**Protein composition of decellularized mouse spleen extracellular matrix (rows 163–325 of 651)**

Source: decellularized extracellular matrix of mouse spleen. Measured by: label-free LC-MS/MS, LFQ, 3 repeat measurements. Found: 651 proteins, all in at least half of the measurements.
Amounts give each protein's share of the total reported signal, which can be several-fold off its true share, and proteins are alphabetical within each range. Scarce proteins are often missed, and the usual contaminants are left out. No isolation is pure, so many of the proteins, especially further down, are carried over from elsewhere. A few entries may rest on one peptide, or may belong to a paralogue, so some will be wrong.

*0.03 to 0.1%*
gene	accession	protein name	annotated in
Acaa2	Q8BWT1	3-ketoacyl-CoA thiolase, mitochondrial	mitochondrion
Anxa2	P07356	Annexin A2	secreted and extracellular space
Cap1	P40124	Adenylyl cyclase-associated protein 1	cell membrane
Cct5	P80316	T-complex protein 1 subunit epsilon	cytoplasm and cytoskeleton
Col6a6	Q8C6K9	Collagen alpha-6(VI) chain	secreted and extracellular space
Ddx3x/D1Pas1	Q62167	ATP-dependent RNA helicase DDX3X	cell membrane and nucleus
Dlst	Q9D2G2	Dihydrolipoyllysine-residue succinyltransferase component of 2-oxoglutarate dehydrogenase complex, mitochondrial	mitochondrion and nucleus
Eno1	P17182	Alpha-enolase	cytoplasm and cell membrane
Erlin2	Q8BFZ9	Erlin-2	endoplasmic reticulum
Gnai2	P08752	Guanine nucleotide-binding protein G(i) subunit alpha-2	cytoplasm and cytoskeleton
H2-D1	P01899	H-2 class I histocompatibility antigen, D-B alpha chain	membrane
Hadhb	Q99JY0	Trifunctional enzyme subunit beta, mitochondrial	mitochondrion and endoplasmic reticulum
Hnrnpc	Q9Z204	Heterogeneous nuclear ribonucleoproteins C1/C2	nucleus
Hnrnpk	P61979	Heterogeneous nuclear ribonucleoprotein K	cytoplasm and nucleus
Hnrnpu	Q8VEK3	Heterogeneous nuclear ribonucleoprotein U	nucleus and chromosome
Iqgap1	Q9JKF1	Ras GTPase-activating-like protein IQGAP1	cell membrane and nucleus
Lima1	Q9ERG0	LIM domain and actin-binding protein 1	cytoplasm and cell junction
Ltbp4	Q8K4G1	Latent-transforming growth factor beta-binding protein 4	secreted and extracellular space
Mpo	P11247	Myeloperoxidase	lysosome
Ncl	P09405	Nucleolin	nucleus and nucleolus
Nt5e	Q61503	5'-nucleotidase	cell membrane
Plac9	Q8K262	Placenta-specific protein 9	secreted
Ptbp1	P17225	Polypyrimidine tract-binding protein 1	nucleus
Rab6a/Rab6b	P35279	Ras-related protein Rab-6A	Golgi and cytoplasmic vesicle
Rpl23	P62830	Large ribosomal subunit protein uL14	cytoplasm
Rps10	P63325	Small ribosomal subunit protein eS10	cytoplasm and nucleus
Rsu1	Q01730	Ras suppressor protein 1	
Sorbs1	Q62417	Sorbin and SH3 domain-containing protein 1	cell junction and adherens junction
Srsf3	P84104	Serine/arginine-rich splicing factor 3	nucleus and cytoplasm
Ssr4	Q62186	Translocon-associated protein subunit delta	endoplasmic reticulum
Tmpo	Q61029	Lamina-associated polypeptide 2, isoforms beta/delta/epsilon/gamma	nucleus and chromosome
Tns1	E9Q0S6	Tensin-1	cell surface and cell junction
Tubb1	A2AQ07	Tubulin beta-1 chain	cytoplasm and cytoskeleton
Tufm	Q8BFR5	Elongation factor Tu, mitochondrial	mitochondrion
Uba52/Rps27a/Ubb/…	P62984	Ubiquitin-ribosomal protein eL40 fusion protein	cytoplasm and nucleus
Vdac3	Q60931	Non-selective voltage-gated ion channel VDAC3	mitochondrion and membrane

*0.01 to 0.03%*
gene	accession	protein name	annotated in
Acadm	P45952	Medium-chain specific acyl-CoA dehydrogenase, mitochondrial	mitochondrion
Arf1/Arf3/Arf2/…	P84078	ADP-ribosylation factor 1	Golgi and synapse
Arpc2	Q9CVB6	Actin-related protein 2/3 complex subunit 2	cytoplasm and cytoskeleton
Arpc4	P59999	Actin-related protein 2/3 complex subunit 4	cytoplasm and cytoskeleton
Atp5po	Q9DB20	ATP synthase peripheral stalk subunit OSCP, mitochondrial	mitochondrion
Bcap31	Q61335	B-cell receptor-associated protein 31	endoplasmic reticulum
Bub3	Q9WVA3	Mitotic checkpoint protein BUB3	nucleus and chromosome
C1qbp	O35658	Complement component 1 Q subcomponent-binding protein, mitochondrial	mitochondrion and nucleus
C4b	P01029	Complement C4-B	secreted and cell surface
Calr	P14211	Calreticulin	endoplasmic reticulum and cytoplasm
Calu	O35887	Calumenin	endoplasmic reticulum and Golgi
Capza1	P47753	F-actin-capping protein subunit alpha-1	cytoplasm and cytoskeleton
Cavin2	Q63918	Caveolae-associated protein 2	cytoplasm and cytosol
Cavin3	Q91VJ2	Caveolae-associated protein 3	cytoplasm and cytosol
Cct3	P80318	T-complex protein 1 subunit gamma	cytoplasm
Cct8	P42932	T-complex protein 1 subunit theta	cytoplasm and cytoskeleton
Cdc42	P60766	Cell division control protein 42 homolog	cell membrane and midbody
Cdh5	P55284	Cadherin-5	cell junction and adherens junction
Chchd6	Q91VN4	MICOS complex subunit Mic25	mitochondrion
Chp1	P61022	Calcineurin B homologous protein 1	nucleus and cytoplasm
Clta	O08585	Clathrin light chain A	cytoplasmic vesicle membrane and membrane
Cnn3	Q9DAW9	Calponin-3	
Col4a1	P02463	Collagen alpha-1(IV) chain	secreted and extracellular space
Col5a1	O88207	Collagen alpha-1(V) chain	secreted and extracellular space
Cox6a1	P43024	Cytochrome c oxidase subunit 6A1, mitochondrial	mitochondrion
Ctnna1	P26231	Catenin alpha-1	cytoplasm and cytoskeleton
Ctsb	P10605	Cathepsin B	lysosome and melanosome
Dbn1	Q9QXS6	Drebrin	cytoplasm and cell projection
Dlat	Q8BMF4	Dihydrolipoyllysine-residue acetyltransferase component of pyruvate dehydrogenase complex, mitochondrial	mitochondrion
Dnaja2	Q9QYJ0	DnaJ homolog subfamily A member 2	membrane
Dpysl2	O08553	Dihydropyrimidinase-related protein 2	cytoplasm and cytosol
Echs1	Q8BH95	Enoyl-CoA hydratase, mitochondrial	mitochondrion
Eef1d	P57776	Elongation factor 1-delta	nucleus
Eef2	P58252	Elongation factor 2	cytoplasm and nucleus
Ehd1	Q9WVK4	EH domain-containing protein 1	recycling endosome membrane and early endosome membrane
Ehd4	Q9EQP2	EH domain-containing protein 4	early endosome membrane and recycling endosome membrane
Eif4a3	Q91VC3	Eukaryotic initiation factor 4A-III	nucleus and cytoplasm
Emc8	O70378	ER membrane protein complex subunit 8	endoplasmic reticulum
Emd	O08579	Emerin	nucleus
Esyt1	Q3U7R1	Extended synaptotagmin-1	endoplasmic reticulum and cell membrane
Etfa	Q99LC5	Electron transfer flavoprotein subunit alpha, mitochondrial	mitochondrion
Fh	P97807	Fumarate hydratase, mitochondrial	mitochondrion and cytoplasm
Ftl1	P29391	Ferritin light chain 1	cytoplasm and cytoplasmic vesicle
Glud1	P26443	Glutamate dehydrogenase 1, mitochondrial	mitochondrion and endoplasmic reticulum
Gnb2	P62880	Guanine nucleotide-binding protein G(I)/G(S)/G(T) subunit beta-2	cytoplasm and perinuclear region
Grn	P28798	Progranulin	secreted and lysosome
H2-K1/H2-D1	P01901	H-2 class I histocompatibility antigen, K-B alpha chain	membrane
H3-3a/H3-5	P84244	Histone H3.3	nucleus and chromosome
Hnrnpa0	Q9CX86	Heterogeneous nuclear ribonucleoprotein A0	nucleus
Hnrnpa1	P49312	Heterogeneous nuclear ribonucleoprotein A1	nucleus and cytoplasm
Hnrnpl	Q8R081	Heterogeneous nuclear ribonucleoprotein L	nucleus and nucleoplasm
Hspa9	P38647	Stress-70 protein, mitochondrial	mitochondrion and nucleus
Idh2	P54071	Isocitrate dehydrogenase [NADP], mitochondrial	mitochondrion
Ilk	O55222	Scaffold protein ILK	cell junction and focal adhesion
Itga8	A2ARA8	Integrin alpha-8	membrane and cell membrane
Lamb1	P02469	Laminin subunit beta-1	secreted and extracellular space
Lgals9	O08573	Galectin-9	cytoplasm and nucleus
Lims1	Q99JW4	LIM and senescent cell antigen-like-containing domain protein 1	cell junction and focal adhesion
Lsp1	P19973	Lymphocyte-specific protein 1	cell membrane
Matr3	Q8K310	Matrin-3	nucleus
Mprip	P97434	Myosin phosphatase Rho-interacting protein	cytoplasm and cytoskeleton
Ndufa10	Q99LC3	NADH dehydrogenase [ubiquinone] 1 alpha subcomplex subunit 10, mitochondrial	mitochondrion
Ndufa5	Q9CPP6	NADH dehydrogenase [ubiquinone] 1 alpha subcomplex subunit 5	mitochondrion
Nme1	P15532	Nucleoside diphosphate kinase A	cytoplasm and nucleus
Numa1	E9Q7G0	Nuclear mitotic apparatus protein 1	nucleus and nucleoplasm
Ogn	Q62000	Mimecan	secreted and extracellular space
Pcbp1	P60335	Poly(rC)-binding protein 1	nucleus and cytoplasm
Pdlim1	O70400	PDZ and LIM domain protein 1	cytoplasm and cytoskeleton
Pdlim2	Q8R1G6	PDZ and LIM domain protein 2	cytoplasm and cytoskeleton
Pdlim4	P70271	PDZ and LIM domain protein 4	cytoplasm and cytoskeleton
Pdlim7	Q3TJD7	PDZ and LIM domain protein 7	cytoplasm and cytoskeleton
Pf4	Q9Z126	Platelet factor 4	secreted
Pgrmc1	O55022	Membrane-associated progesterone receptor component 1	microsome membrane and endoplasmic reticulum
Prdx4	O08807	Peroxiredoxin-4	cytoplasm and endoplasmic reticulum
Ptprc	P06800	Receptor-type tyrosine-protein phosphatase C	cell membrane and membrane raft
Rab11b	P46638	Ras-related protein Rab-11B	recycling endosome membrane and cytoplasmic vesicle
Rab1b	Q9D1G1	Ras-related protein Rab-1B	cytoplasm and membrane
Rab5c/Rab5b	P35278	Ras-related protein Rab-5C	cell membrane and early endosome membrane
Rack1	P68040	Small ribosomal subunit protein RACK1	cell membrane and cytoplasm
Ran	P62827	GTP-binding nuclear protein Ran	nucleus and cytoplasm
Rap1a	P62835	Ras-related protein Rap-1A	cell membrane and cell junction
Rbm14	Q8C2Q3	RNA-binding protein 14	nucleus and nucleolus
Rbmxl1/Rbmx	Q91VM5	RNA binding motif protein, X-linked-like-1	nucleus
Rcn1	Q05186	Reticulocalbin-1	endoplasmic reticulum
Rcn2	Q8BP92	Reticulocalbin-2	endoplasmic reticulum
Rcn3	Q8BH97	Reticulocalbin-3	endoplasmic reticulum
Rhoa/Rhoc	Q9QUI0	Transforming protein RhoA	cell membrane and cytoplasm
Rhog	P84096	Rho-related GTP-binding protein RhoG	cell membrane
Rpl12	P35979	Large ribosomal subunit protein uL11	cytoplasm
Rpl6	P47911	Large ribosomal subunit protein eL6	cytoplasm and cytosol
Rpl7a	P12970	Large ribosomal subunit protein eL8	cytoplasm
Rplp0	P14869	Large ribosomal subunit protein uL10	nucleus and cytoplasm
Rplp2	P99027	Large ribosomal subunit protein P2	
Rps12	P63323	Small ribosomal subunit protein eS12	nucleus and nucleolus
Rps15a	P62245	Small ribosomal subunit protein uS8	cytoplasm and nucleus
Rps18	P62270	Small ribosomal subunit protein uS13	cytoplasm
Rps20	P60867	Small ribosomal subunit protein uS10	cytoplasm
Rps3a	P97351	Small ribosomal subunit protein eS1	cytoplasm and nucleus
Rps4x	P62702	Small ribosomal subunit protein eS4	cytoplasm and nucleus
Rps8	P62242	Small ribosomal subunit protein eS8	cytoplasm and membrane
Rras	P10833	Ras-related protein R-Ras	cell membrane
Rrbp1	Q99PL5	Ribosome-binding protein 1	endoplasmic reticulum
RTRAF	Q9CQE8	RNA transcription, translation and transport factor protein	nucleus and cytoplasm
Runx2	Q08775	Runt-related transcription factor 2	nucleus and cytoplasm
S100a4	P07091	Protein S100-A4	secreted and nucleus
Sbspon	Q3UPR9	Somatomedin-B and thrombospondin type-1 domain-containing protein	secreted and extracellular space
Septin7	O55131	Septin-7	cytoplasm and chromosome
Septin9	Q80UG5	Septin-9	cytoplasm and cytoskeleton
Slc25a4	P48962	ADP/ATP translocase 1	mitochondrion and membrane
Slmap	Q3URD3	Sarcolemmal membrane-associated protein	cell membrane and sarcolemma
Smtn	Q921U8	Smoothelin	cytoplasm and cytoskeleton
Snrpd2	P62317	Small nuclear ribonucleoprotein Sm D2	cytoplasm and cytosol
Snrpd3	P62320	Small nuclear ribonucleoprotein Sm D3	cytoplasm and cytosol
Snrpg	P62309	Small nuclear ribonucleoprotein G	cytoplasm and cytosol
Sntb2	Q61235	Beta-2-syntrophin	membrane and cytoplasmic vesicle
Snu13	Q9D0T1	NHP2-like protein 1	nucleus and nucleolus
Son	Q9QX47	Protein SON	nucleus
Srsf1	Q6PDM2	Serine/arginine-rich splicing factor 1	cytoplasm and nucleus
Stoml2	Q99JB2	Stomatin-like protein 2, mitochondrial	cell membrane and mitochondrion
Syncrip	Q7TMK9	Heterogeneous nuclear ribonucleoprotein Q	nucleus and nucleoplasm
Tapbp	Q9R233	Tapasin	endoplasmic reticulum
Tgfb1i1	Q62219	Transforming growth factor beta-1-induced transcript 1 protein	cell junction and focal adhesion
Thbs1	P35441	Thrombospondin-1	secreted and cell surface
Thrap3	Q569Z6	Thyroid hormone receptor-associated protein 3	nucleus and nucleoplasm
Tmed9	Q99KF1	Transmembrane emp24 domain-containing protein 9	endoplasmic reticulum and Golgi
Tubb2a/Tubb2b	Q7TMM9	Tubulin beta-2A chain	cytoplasm and cytoskeleton
Utrn	E9Q6R7	Utrophin	